Mytilus galloprovincialis MGAL_10B076930 Actin-interacting protein 1

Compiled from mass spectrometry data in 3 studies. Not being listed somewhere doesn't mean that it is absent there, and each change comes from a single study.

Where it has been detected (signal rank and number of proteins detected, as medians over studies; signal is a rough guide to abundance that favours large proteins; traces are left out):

hemocytes — rank 39 of 1100 (1 study)
gill — rank 93 of 3600 (1 study)
oocytes — rank 1100 of 2700 (1 study)